== Rattus norvegicus Hsp90aa1 – Heat shock protein HSP 90-alpha ==

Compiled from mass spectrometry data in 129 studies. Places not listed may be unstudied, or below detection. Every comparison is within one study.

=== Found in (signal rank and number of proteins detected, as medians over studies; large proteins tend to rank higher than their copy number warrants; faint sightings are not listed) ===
  thymus — no. 3 of 3800 (1 study)
  spermatids — no. 7 of 4200 (1 study)
  spermatocytes — no. 8 of 4300 (1 study)
  heart primordium — no. 14 of 7200 (1 study)
  testis — no. 10 of 3000 (4 studies, 4 to 15)
  RCS cells — no. 14 of 3400 (1 study)
  primitive heart tube — no. 22 of 7100 (1 study)
  frontal cortex — no. 22 of 5800 (2 studies, 10 to 34)
  Sertoli cells — no. 21 of 4400 (1 study)
  cultured neuronal cells — no. 28 of 6300 (1 study)
  PC12 cells — no. 27 of 3600 (3 studies, 7 to 39)
  ependymal cells — no. 16 of 1100 (1 study)
  visual cortex — no. 21 of 1900 (1 study)
  INS-1 cells — no. 38 of 5000 (1 study)
  INS-1 832/13 cells — no. 34 of 3200 (1 study)
  cortical neurons — no. 34 of 3300 (2 studies, 29 to 40)
  INS-1E cells — no. 58 of 6300 (2 studies, 57 to 59)
  bronchoalveolar lavage fluid — no. 18 of 470 (1 study)
  hippocampus — no. 52 of 3800 (10 studies, middle half 50 to 63)
  brain — no. 54 of 3200 (9 studies, middle half 46 to 72)
  NR8383 macrophages — no. 35 of 1300 (1 study)
  prostate — no. 63 of 3900 (1 study)
  cardiomyocytes — no. 62 of 3500 (4 studies, 23 to 68)
  cerebellar white matter — no. 77 of 4900 (1 study)
  medial prefrontal cortex — no. 74 of 4500 (1 study)
  cerebellum molecular layer — no. 80 of 5100 (1 study)
  retina — no. 26 of 520 (2 studies, 13 to 39)
  neurointermediate lobe of pituitary — no. 100 of 7400 (2 studies, 95 to 110)
  astrocytes — no. 58 of 2200 (2 studies, 31 to 85)
  medial amygdala — no. 86 of 4500 (1 study)
  trigeminal ganglion — no. 91 of 4800 (1 study)
  bone marrow mesenchymal stromal cells — no. 120 of 7300 (1 study)
  spinal cord — no. 110 of 6200 (3 studies, 110 to 120)
  NR8383 cells — no. 88 of 3700 (2 studies, 37 to 140)
  lateral septum — no. 90 of 3800 (1 study)
  neocortex — no. 88 of 3300 (1 study)
  cardiomyocyte-neuron co-culture — no. 78 of 2500 (1 study)
  C6 cells — no. 54 of 1100 (2 studies, 46 to 61)
  cardiac fibroblasts — no. 89 of 2800 (1 study)
  nucleus accumbens — no. 150 of 5900 (2 studies, 93 to 200)
  lung — no. 140 of 5100 (3 studies, 48 to 180)
  oligodendrocyte precursor cells — no. 120 of 3400 (1 study)
  cerebral cortex — no. 160 of 3900 (1 study)
  spinal dorsal horn — no. 100 of 1700 (1 study)
  spleen — no. 170 of 2600 (1 study)
  kidney — no. 220 of 4000 (6 studies, 74 to 270)
  left atrium — no. 270 of 5600 (1 study)
  right atrium — no. 270 of 5700 (1 study)
  periodontal ligament — no. 100 of 600 (1 study)
  liver — no. 230 of 3000 (14 studies, middle half 160 to 250)
  liver microtissues — no. 140 of 880 (1 study)
  colon — no. 200 of 1800 (1 study)
  left ventricle — no. 360 of 5400 (1 study)
  primary hepatocytes — no. 240 of 2200 (1 study)
  skin — no. 160 of 780 (1 study)
  ovary — no. 290 of 2400 (1 study)
  right ventricle — no. 350 of 3200 (2 studies, 340 to 360)
  urine — no. 280 of 1900 (1 study)
  atrial cardiomyocytes — no. 430 of 4400 (1 study)
  heart ventricle — no. 310 of 2100 (1 study)
  skeletal muscle — no. 340 of 2600 (2 studies, 150 to 520)
  submandibular gland — no. 460 of 4700 (1 study)
  kidney tubules — no. 520 of 5900 (1 study)
  glomerulus — no. 540 of 6200 (1 study)
  heart — no. 350 of 2100 (14 studies, middle half 280 to 460)
  heart left ventricle — no. 440 of 3300 (5 studies, 240 to 490)
  biotube graft — no. 340 of 1600 (1 study)
  tibialis anterior muscle — no. 250 of 640 (1 study)
  muscle — no. 400 of 1400 (1 study)
  cochlea — no. 710 of 2000 (1 study)
  blood — no. 680 of 1400 (1 study)
  R28 cells — no. 1700 of 4200 (1 study)

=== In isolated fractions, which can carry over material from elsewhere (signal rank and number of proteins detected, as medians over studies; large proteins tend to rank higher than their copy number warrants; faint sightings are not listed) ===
  prefrontal cortex, synaptosol — no. 1 of 850 (1 study)
  prefrontal cortex, non-synaptic mitochondria — no. 5 of 960 (1 study)
  prefrontal cortex, cytosol — no. 12 of 1200 (2 studies, 6 to 18)
  INS-1E cells, cytoplasm — no. 41 of 6800 (1 study)
  frontal cortex, synaptosomes — no. 61 of 6700 (1 study)
  cultured neurons, membranes — no. 38 of 2300 (1 study)
  cultured neuronal cells, culture medium — no. 49 of 2900 (1 study)
  PC12 cells, culture medium — no. 42 of 1600 (2 studies, 20 to 65)
  striatum, membranes — no. 56 of 2400 (1 study)
  hippocampus, synaptoneurosomes — no. 98 of 3800 (1 study)
  L6 myoblasts, membranes — no. 140 of 6200 (1 study)
  spermatids, manchette — no. 76 of 1700 (1 study)
  prefrontal cortex, synaptosomes — no. 78 of 1800 (1 study)
  C6 cells, culture medium — no. 59 of 630 (1 study)
  juxtamedullary renal cortex, depleted of abundant proteins — no. 110 of 1500 (1 study)
  outer renal cortex, depleted of abundant proteins — no. 110 of 1500 (1 study)
  NR8383 macrophages, culture medium — no. 68 of 540 (1 study)
  neonatal ventricular myocytes, culture medium — no. 73 of 620 (1 study)
  hippocampus, synaptosomes — no. 140 of 2100 (1 study)
  NR8383 cells, culture medium — no. 64 of 450 (1 study)
  right ventricle, mitochondria — no. 320 of 2500 (1 study)
  INS-1E cells, membranes — no. 740 of 9300 (1 study)
  cardiomyocytes, membranes and myofilaments — no. 400 of 1500 (1 study)
  INS-1E cells, nucleus — no. 1200 of 9300 (1 study)
  liver, microsomes — no. 960 of 5400 (1 study)

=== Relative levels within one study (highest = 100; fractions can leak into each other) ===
  testis 100, brain 35, liver 16, lung 14, down to skeletal muscle 5
  testis 100, kidney 16, lung 16, skeletal muscle 9
  testis 100, brain 31, liver 14, kidney 14
  fractions of INS-1E cells: cytoplasm 100, whole 38, membranes 3, nucleus 3

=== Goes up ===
  heart tissue of rats | myocardial infarction vs sham operation, 15 days after operation | 2-fold (n=3)
  heart tissue of rats | 15 days vs day of myocardial infarction, untreated | 1.9-fold (n=3)

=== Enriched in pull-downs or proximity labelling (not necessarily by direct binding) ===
  streptavidin pull-downs from adult rat cardiomyocytes expressing Cavβ2b-V5-APEX2, treated with biotin-phenol | biotinylated (+H2O2) vs non-activated (-H2O2) Cavβ2b-APEX2 pull-down | quantified only in with H2O2 (n=3)

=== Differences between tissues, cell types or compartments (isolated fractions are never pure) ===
  Rattus norvegicus brain | synaptic vesicle fraction vs synaptosome fraction | 31-fold lower (n=3)
  Rattus norvegicus | brain vs liver | 2.2-fold higher (n=3)
  femoral bone tissue of rats | defect callus with scaffold vs contralateral bone, diabetic rats, 21 days | 1.8-fold lower (n=4)
  Rattus norvegicus INS-1E cells | cytoplasm vs total lysate | 2-fold higher (n=3)
  Rattus norvegicus INS-1E cells | membrane fraction vs total lysate | 12-fold lower (n=3)
  Rattus norvegicus INS-1E cells | nucleus vs total lysate | 13-fold lower (n=3)
  Rattus norvegicus | liver vs brain | 2.3-fold lower (n=8, technical repeats)
  Rattus norvegicus | skeletal muscle vs liver, both fresh frozen | 4.6-fold lower (n=4)
  Rattus norvegicus | leg muscle vs kidney | 1.7-fold lower (n=4)
  Rattus norvegicus | testis vs liver, both fresh frozen | 7-fold higher (n=4)
  Rattus norvegicus | testis vs kidney | 6.2-fold higher (n=4)
  Rattus norvegicus | testis vs liver | 4.8-fold higher (n=3)

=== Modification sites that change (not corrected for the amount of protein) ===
  S231 phosphorylation (P82995): rat cardiac cells in an in vitro model of myocardial hypertrophy and fibrosis | myocardial hypertrophy and fibrosis model vs control | 2.1-fold lower (n=3)